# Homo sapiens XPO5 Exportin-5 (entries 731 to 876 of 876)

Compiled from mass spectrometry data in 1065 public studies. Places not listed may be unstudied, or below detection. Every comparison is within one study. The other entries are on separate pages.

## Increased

- H2O2 (5 min) vs untreated [chromatin fraction of human U2OS cells]: 1.7x (n=4)

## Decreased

- 6 Gy irradiation (48 h) vs untreated, in PBRM1 knockout cells [human 1BR3-hTERT immortalized fibroblasts]: 1.5x (n=2)
- gefitinib (48 h) vs untreated, both with control siRNA [human A431 epidermoid carcinoma cells]: 1.4x (n=3)
- 4 Gy ionizing radiation vs unirradiated, both PRDX6 knockdown [human A549 lung carcinoma cells]: 1.7x (n=3)
- paraquat (100 µM, 24 h) vs untreated [primary human brain microvascular endothelial cells]: 1.7x (n=3)
- day 25 vs day 0 of differentiation [human cerebral organoids derived from stem cells]: 1.5x (n=4)
- day 43 vs day 0 of differentiation [human cerebral organoids derived from stem cells]: 1.5x (n=4)
- day 70 vs day 0 of differentiation [human cerebral organoids derived from stem cells]: 1.6x (n=4)
- day 120 vs day 0 of differentiation [human cerebral organoids derived from stem cells]: 1.6x (n=4)
- differentiated cells vs stem cells [differentiated epithelial cells of human colon organoids grown in vitro vs stem cells of human colon organoids grown in vitro]: 1.6x (n=3)
- 30 days of differentiation vs undifferentiated stem cells [human neocortex-derived neuroepithelial stem cell cultures]: 1.6x (n=3)
- 60 days of differentiation vs undifferentiated stem cells [human neocortex-derived neuroepithelial stem cell cultures]: 2.9x (n=3)
- 90 days of differentiation vs undifferentiated stem cells [human neocortex-derived neuroepithelial stem cell cultures]: 3x (n=3)
- 120 days of differentiation vs undifferentiated stem cells [human neocortex-derived neuroepithelial stem cell cultures]: 2.3x (n=2)
- embryoid body differentiation vs undifferentiated stem cells [embryoid bodies differentiated from human HS980 embryonic stem cells vs human HS980 embryonic stem cells]: 1.3x (n=3)
- gefitinib-resistant HCC827/GR vs parental HCC827 [human HCC827 lung adenocarcinoma cells]: 1.6x (n=3)
- CSC-enriched spheroids in serum-free 3D culture vs adherent parental cells in serum-containing medium [human HCT116 colorectal cancer cells]: 2.4x (n=3)
- day 11 vs day 7 of culture [human hematopoietic stem cells cultured ex vivo]: 3.4x (n=4)
- HNF4A SUMO consensus motif mutant (K365R, D367A) vs wild type, at day 9 [hepatic progenitor cells (day 9 of differentiation) derived from human embryonic stem cells]: 13x (n=4)
- sodium butyrate (0.5 mM, 5 days) vs undifferentiated [human HL-60 clone 15 cells]: 1.7x (n=4)
- miR-940 overexpression vs control pre-miR transfection [human HT-1080 fibrosarcoma cells]: 1.5x (n=4)
- ionizing radiation-induced senescence vs proliferating cells [human hTERT RPE-1 retinal pigment epithelial cells]: 3x (n=4)
- day 7 vs day 0 of differentiation [human imBMEP-A immortalized bone marrow erythroid progenitor cells]: 7.7x (n=8)
- DMAG-17 (3 days) vs untreated [proliferative early-passage human IMR90 lung fibroblasts]: 1.6x (n=3)
- serum starvation (0.01% FBS, 1 day) vs complete medium [proliferative early-passage human IMR90 lung fibroblasts]: 1.6x (n=3)
- induced hepatocytes vs iPSCs, both control [induced hepatocytes differentiated from human iPSCs in culture vs human induced pluripotent stem cells]: 2.4x (n=5)
- Ngn2-induced neurons (18 days) vs hiPSCs [human hiPSC-derived Ngn2-induced neurons vs human hiPSCs]: 2.3x (n=2)
- day 2 vs day 0 of neuronal differentiation [H9 human embryonic stem cells differentiating into induced neurons by NGN2 induction]: 1.6x (n=2)
- day 4 vs day 0 of neuronal differentiation [H9 human embryonic stem cells differentiating into induced neurons by NGN2 induction]: 1.4x (n=2)
- day 6 vs day 0 of neuronal differentiation [H9 human embryonic stem cells differentiating into induced neurons by NGN2 induction]: 1.4x (n=2)
- day 8 vs day 0 of neuronal differentiation [H9 human embryonic stem cells differentiating into induced neurons by NGN2 induction]: 1.7x (n=2); this study has 2 more such comparisons
- 9 days of differentiation vs undifferentiated iPSCs [human iPSC-derived NGN2-induced glial-free excitatory neurons (igNeurons) differentiated from iPSCs]: 2.4x (n=3)
- day 40 neurons vs undifferentiated iPSCs [human iPSC-derived NGN2-induced glial-free excitatory neurons (igNeurons) differentiated from iPSCs]: 5x (n=3)
- day 7 of neuronal induction vs undifferentiated iPSCs [human iPSC-derived cells carrying doxycycline-inducible NGN2, cultured feeder-free]: 1.9x (n=3)
- day 14 of neuronal induction vs undifferentiated iPSCs [human iPSC-derived cells carrying doxycycline-inducible NGN2, cultured feeder-free]: 1.6x (n=3)
- day 60 vs day 5 of maturation, wild type [human iPSC-derived cardiomyocytes]: 3.1x (n=3)
- iPSC-derived endothelial cells (day 21) vs undifferentiated iPSCs [human iPSC-derived endothelial cells vs human induced pluripotent stem cells]: 3.5x (n=3)
- day 17 of differentiation vs day 0 [human induced pluripotent stem cells differentiated into keratinocytes in culture]: 3.1x (n=5)
- day 7 of neuronal differentiation vs undifferentiated iPSCs [human KOLF2.1J iPSCs differentiated into neurons in culture]: 2.1x (n=5)
- day 10 of neuronal differentiation vs undifferentiated iPSCs [human KOLF2.1J iPSCs differentiated into neurons in culture]: 2.1x (n=5)
- day 14 of neuronal differentiation vs undifferentiated iPSCs [human KOLF2.1J iPSCs differentiated into neurons in culture]: 2.3x (n=5)
- day 21 of neuronal differentiation vs undifferentiated iPSCs [human KOLF2.1J iPSCs differentiated into neurons in culture]: 2.3x (n=5)
- day 28 of neuronal differentiation vs undifferentiated iPSCs [human KOLF2.1J iPSCs differentiated into neurons in culture]: 2.4x (n=5)
- day 5 vs day 0 of doxycycline-induced NGN3 differentiation [human NGN3-inducible iPSC-derived neurons (NGN3m line) differentiated in culture]: 1.6x (n=3)
- day 5 vs day 3 of doxycycline-induced NGN3 differentiation [human NGN3-inducible iPSC-derived neurons (NGN3m line) differentiated in culture]: 1.8x (n=3)
- day 4 of differentiation vs day 0 iPSCs [human Ff-I01 iPSCs differentiated into hepatocyte-like cells in 2D culture]: 1.6x (n=2)
- day 7 of differentiation vs day 0 iPSCs [human Ff-I01 iPSCs differentiated into hepatocyte-like cells in 2D culture]: 2.4x (n=3)
- day 9 of differentiation vs day 0 iPSCs [human Ff-I01 iPSCs differentiated into hepatocyte-like cells in 2D culture]: 2x (n=3)
- day 11 of differentiation vs day 0 iPSCs [human Ff-I01 iPSCs differentiated into hepatocyte-like cells in 2D culture]: 2.5x (n=3); this study has 3 more such comparisons
- apical-out suspension culture vs Matrigel culture, both in differentiation medium for 6 days [human jejunal enteroids derived from adult stem cells]: 4.6x (n=4)
- C646 (20 µM) vs DMSO [human Jurkat T cells]: 3.8x (n=3)
- chronic BRAF-inhibitor resistant vs parental, both DMSO-treated [human K029A melanoma cells]: 1.4x (n=3)
- PMA vs untreated, in SNORD98-inactivated cells [human K562 cells with SNORD98 gene inactivated]: 1.6x (n=4)
- PMA vs untreated, in SNORD91A-inactivated cells [human K562 cells with SNORD91A gene inactivated]: 1.5x (n=4)
- ATP6V1E1 knockdown vs non-targeting control [lysosomes isolated by Lyso-IP from human K562 CRISPRi cells (total lysosomal extract)]: 1.6x (n=3)
- LNCaP prostate cancer cells vs benign RWPE-1 cells, both in MEM [human LNCaP prostate cancer cells vs human RWPE-1 benign prostate epithelial cells]: 2.4x (n=3)
- 10 nM R1881 vs ethanol vehicle [human LNCaP cells grown in charcoal-stripped serum medium]: 2.8x (n=3)
- day 15 of differentiation vs day 0, wild type [human LUHMES cells differentiated towards neurons in culture]: 3.4x (n=3)
- TGF-β1 (10 days) vs untreated [human MCF10A cells]: 1.4x (n=2)
- palbociclib (7 days) vs DMSO, in serum-containing medium [human MDA-MB-231 breast cancer cells]: 2.3x (n=2)
- palbociclib (7 days) vs DMSO, serum-free medium for the last 24 h [human MDA-MB-231 breast cancer cells]: 1.9x (n=3)
- day 59 duct-like organoids vs day 13 pancreatic progenitors [pancreatic cells differentiated in vitro from human embryonic stem cell line HUES8]: 1.9x (n=3)
- day 3 vs day 0 of neuronal induction, 2D culture [human ReNcell neural stem cells differentiated into neurons]: 1.7x (n=2)
- day 8 vs day 0 of neuronal induction, 2D culture [human ReNcell neural stem cells differentiated into neurons]: 2x (n=2)
- day 18 vs day 0 of neuronal induction, 2D culture [human ReNcell neural stem cells differentiated into neurons]: 1.8x (n=2)
- retinoic acid in 10% FBS for 6 days vs undifferentiated [human SH-SY5Y neuroblastoma cells]: 1.7x (n=3)
- retinoic acid then retinoic acid plus TPA in 10% FBS for 6 days vs undifferentiated [human SH-SY5Y neuroblastoma cells]: 1.7x (n=3)
- oxaliplatin vs untreated, both with OGT knockdown [human SW620 colorectal cancer cells]: 2.2x (n=3)
- PMA-differentiated M0 macrophages vs undifferentiated THP-1 monocytes [PMA-differentiated human THP-1 macrophages vs human THP-1 cells]: 2.2x (n=3)
- aging vs control [human WI-38 fibroblast cells]: 2.5x

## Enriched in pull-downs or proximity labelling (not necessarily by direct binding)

- FLAG-SPSB1 pull-down vs empty vector pull-down [anti-FLAG pull-downs from human 293FT cells]: quantified only in SPSB1 bait (n=4)
- ARNTL pull-down vs IgG, enzalutamide-resistant 42D cells [RIME pull-downs from human 42D enzalutamide-resistant prostate cancer cells]: 3.9x (n=4)
- BirA-ADAR1 p110 vs BirA-GFP, both poly(I:C) treated [BioID proximity-labeling pull-downs from human Flp-In T-REx 293 cells]: quantified only in p110 poly(I:C) (n=3)
- anti-FLAG (FLAG-TCF7L1) pull-down vs IgG control [chromatin immunoprecipitates from doxycycline-induced human H9-TCF7L1 embryonic stem cells]: 9.2x (n=3)
- wild-type Sec61b pull-down vs control pull-down [Sec61b pull-downs from human HEK293 cells]: 12x (n=2)
- wild-type Sec61b pull-down with ER stress-inducing drug vs control pull-down [Sec61b pull-downs from human HEK293 cells]: 12x (n=2)
- FLAG-RhoA induced with doxycycline vs no doxycycline [anti-FLAG pull-downs from human HEK293 cells stably expressing Gαq with doxycycline-inducible FLAG-RhoA]: 16x (n=3)
- GFP-MGF360-21R pull-down vs GFP alone [anti-GFP pull-downs from human HEK293 cells infected with ASFV]: 3.2x (n=3)
- Drp1 nanotrap D63 pull-down vs GFP-Trap control [anti-Drp1 nanotrap and GFP-Trap pull-downs from soluble lysates of human HEK293 cells]: 2.8x (n=3)
- SLC4A2 pull-down vs GFP alone [StrepTactin pull-downs from doxycycline-induced human HEK 293 cells overexpressing a Strep-HA-tagged bait]: quantified only in SLC4A2 (n=2)
- Halo-SAP25 del110-119 pull-down vs Halo alone [Halo-tag affinity purifications from transiently transfected human 293T cells]: 12x (n=3)
- Flag-CDR1 pull-down vs parental cell pull-down [anti-FLAG pull-downs from human HEK293T cells expressing Flag-CDR1 vs anti-FLAG pull-downs from parental human HEK293T cells]: 2.5x (n=3)
- ZBTB11-GFP pull-down vs GFP alone [anti-GFP chromatin pull-downs from human HEK293T cells with doxycycline-induced GFP-tagged protein]: quantified only in ZBTB11-GFP (n=2)
- APEX2-SEC12 vs APEX2 alone, in parental cells [human 293T cells expressing APEX2 alone or APEX2-tagged ER exit site components]: quantified only in PAR SEC12 (n=4)
- APEX2-SEC13 vs APEX2 alone, in parental cells [human 293T cells expressing APEX2 alone or APEX2-tagged ER exit site components]: quantified only in PAR SEC13 (n=4)
- APEX2-SEC23B vs APEX2 alone, in parental cells [human 293T cells expressing APEX2 alone or APEX2-tagged ER exit site components]: quantified only in PAR SEC23B (n=4)
- APEX2-SEC24A vs APEX2 alone, in parental cells [human 293T cells expressing APEX2 alone or APEX2-tagged ER exit site components]: quantified only in PAR SEC24A (n=4); this study has 7 more such comparisons
- ARL6IP1-FAM134B heterodimer (V1-ARL6IP1/V2-FAM134B) pull-down vs Venus control [GFP-Trap pull-downs from human HEK293T cells transiently expressing split-Venus constructs]: 3.2x (n=3)
- E6AP-Ub conjugate pull-down vs ubiquitin bait pull-down [Strep-Tactin XT pull-downs from human HEK293T cell lysate]: quantified only in E6AP-Ub bait (n=3)
- APEX2-lamin A fusion vs free APEX2 [streptavidin pull-downs of biotinylated proteins from live human HEK293T cells expressing APEX2 constructs]: 2.1x (n=4)
- hydroxylamine-treated vs no-hydroxylamine control, oleic acid-treated cells [acyl-biotin exchange pull-downs from human umbilical vein endothelial cells (HUVEC)]: quantified only in OA +HA (n=2)
- MYB ChIP vs IgG ChIP, both DMSO-treated [ChIP pull-downs of crosslinked chromatin from human Jurkat cells]: 6.2x (n=4)
- MYB ChIP vs IgG ChIP, both dTAG-treated [ChIP pull-downs of crosslinked chromatin from human Jurkat cells]: 5.6x (n=4)
- APH1A-miniTurbo pull-down vs GFP-miniTurbo, both DMSO [streptavidin pull-downs of miniTurbo proximity labelling in human KBM7 cells]: 2x (n=3)
- ARNTL pull-down vs IgG, cells in FBS [RIME pull-downs from human LNCaP prostate cancer cells]: 2.5x (n=4)
- ARNTL pull-down vs IgG, cells treated with enzalutamide for 48 h [RIME pull-downs from human LNCaP prostate cancer cells]: 3x (n=4)
- TRIM24 pull-down vs IgG [RIME pull-downs from human MCF-7 cells]: 11x (n=4)
- anti-ER pull-down vs rabbit IgG, both DMSO-treated [RIME pull-downs from human MCF7 cells]: 23x (n=4)
- anti-ER pull-down vs rabbit IgG, both Nutlin-treated [RIME pull-downs from human MCF7 cells]: 26x (n=4)
- Flag-UBL3 pull-down vs Flag empty vector [anti-FLAG pull-downs from human MDA-MB-231 cells]: 49x (n=3)
- Flag-UBL3 pull-down vs Flag-UBL3 C113/114A mutant pull-down [anti-FLAG pull-downs from human MDA-MB-231 cells]: 200x (n=3)
- anti-PCGF6 pull-down vs rabbit IgG, DMSO-treated cells [RIME pull-downs from human OCI-Ly7 lymphoma cells]: 2.1x (n=4)
- probe 12 pull-down vs DMSO [streptavidin pull-downs from human RAMOS cells labelled in cells with an alkyne probe]: 7.3x (n=3)
- SLAP-Flag pull-down vs control pull-down [anti-Flag pull-downs from human SW620 colorectal cancer cells]: 4x (n=3)
- TRF2 ChIP vs IgG ChIP [anti-telomere-factor ChIP pull-downs of crosslinked chromatin from human U2OS cells]: 2.8x (n=4)
- TRF2 ChIP vs IgG ChIP [anti-TRF2 ChIP from crosslinked human U2OS cells vs anti-IgG ChIP from crosslinked human U2OS cells]: 2.6x (n=4)
- SUMO2/3 pull-down vs IgG control pull-down, vehicle-treated [RIME chromatin pull-downs from human VCaP cells]: 34x (n=3)
- AR pull-down vs normal rabbit serum control pull-down, both with DHT for 2 h [RIME chromatin pull-downs from human VCaP cells]: quantified only in AR DMSO DHT (n=3)

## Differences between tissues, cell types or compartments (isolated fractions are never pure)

- embryonal carcinoma cells vs foreskin fibroblasts [Homo sapiens]: 38x higher (n=3)
- cancer-associated fibroblasts vs cancer cell lines [Homo sapiens]: 2.4x lower (n=3)
- nucleus vs cytosol, resting cells [Homo sapiens CD4+ T cells]: 2.8x lower (n=3)
- membrane/organelle fraction vs cytosol, resting cells [Homo sapiens CD4+ T cells]: 2.3x lower (n=3)
- DCX-YFP high vs DCX-YFP negative cells, time point 1 [FACS-sorted cells from human cerebral organoids carrying a DCX-YFP reporter]: 2.8x lower (n=3)
- nucleus vs cytoplasm in mock-infected cells [Homo sapiens cultured cells]: 12x lower (n=4)
- supermeres vs extracellular vesicle pellet, 2D culture [conditioned medium of human DiFi colorectal cancer cells]: 9.7x lower (n=3)
- supermeres vs extracellular vesicle pellet, 3D culture [conditioned medium of human DiFi colorectal cancer cells]: quantified only in EV pellet 3D (n=3)
- embryonic stem cells vs foreskin fibroblasts [Homo sapiens]: 66x higher (n=3)
- fibroblasts vs embryonic stem cells [Homo sapiens]: 2.8x lower (n=3)
- fibroblasts vs iPSCs [Homo sapiens]: 2.1x lower (n=3)
- foreskin fibroblasts vs H9 embryonic stem cells [Homo sapiens]: 1.8x lower (n=3)
- foreskin fibroblasts vs HS980 embryonic stem cells [Homo sapiens]: 1.9x lower (n=3)
- microsomes vs cell lysate [human HEK293T cells expressing cleavable epitope-tagged REEP5]: 1.8x lower (n=3)
- microsomes vs cell lysate [human HEK293T cells expressing cleavable epitope-tagged SEC61b]: 1.6x lower (n=3)
- hepatic stellate cells vs hepatocytes [Homo sapiens]: 11x higher (n=3)
- HT-29 cells vs iPSCs [Homo sapiens]: 1.4x lower (n=3)
- Huh-7 Lunet hepatoma cells vs HEK293 cells [Homo sapiens]: 2x lower (n=4)
- HUVECs vs iPSCs [Homo sapiens]: 2.6x lower (n=3)
- 30,000 g pellet vs 10,000 g pellet [extracellular vesicles from conditioned medium of human Jurkat cells]: 1.8x lower (n=3)
- 100,000 g pellet vs 10,000 g pellet [extracellular vesicles from conditioned medium of human Jurkat cells]: 1.5x lower (n=3)
- KURAMOCHI vs CAOV3 cells [Homo sapiens]: 1.5x lower (n=6)
- CD44-negative GLAST-negative oligodendrocyte-like cells vs CD44-positive GLAST-positive astrocyte-like cells [sorted cells of the IDH1-mutant astrocytoma-derived line LGG275 after growth factor withdrawal]: 1.6x higher (n=3)
- liver sinusoidal endothelial cells vs hepatocytes [Homo sapiens]: 24x higher (n=3)
- low-density vs normal-density neutrophils, both from G-CSF-treated donors [Homo sapiens]: 8.8x higher (n=6)
- MCF-7 vs HEK293 cells [Homo sapiens]: 1.6x lower (n=3)
- MoVes vs small EVs [extracellular vesicles from human MDA-MB-231 breast cancer cells]: 1.6x lower (n=3)
- nucleus vs whole cell input [human neural stem cells]: 3.4x lower (n=4)
- nucleus vs cytosol [human neural stem cells]: 4.2x lower (n=4)
- hSYN1::dTomato+ neurons vs SOX2::EGFP+ progenitors at day 40 [Homo sapiens]: 1.6x lower (n=3)

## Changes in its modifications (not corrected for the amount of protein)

- S401 phosphorylation (Q9HAV4): copanlisib (24 h) vs vehicle control (24 h) [human pancreatic ductal adenocarcinoma cells]: 2.5x higher (n=3)
- S401 phosphorylation (Q9HAV4): copanlisib plus subasumstat (24 h) vs vehicle control (24 h) [human pancreatic ductal adenocarcinoma cells]: 2.5x higher (n=3)
- S416 phosphorylation (Q9HAV4): 30 min anti-IgM stimulation vs unstimulated, both with DMSO solvent [human BL-2 Burkitt lymphoma cells]: 2.9x higher (n=2)
- S416 phosphorylation (Q9HAV4): MRTX1257 (72 h) vs DMSO [human NCI-H358 lung cancer cells]: 3x lower (n=4)
- S416 phosphorylation (Q9HAV4): PIM3 overexpression vs control [human liver cancer cells]: 1.5x lower (n=3)
- S416 phosphorylation (Q9HAV4): brigatinib (2.5 µM, 24 h) vs untreated [human OVCAR-8 ovarian cancer cells]: 1.8x lower (n=3)
- S416 phosphorylation (Q9HAV4): MRTX1257 (24 h) vs DMSO [human SW837 colorectal cancer cells]: 1.4x lower (n=4)
- S416 phosphorylation (Q9HAV4): MRTX1257 (72 h) vs DMSO [human SW837 colorectal cancer cells]: 1.3x lower (n=4)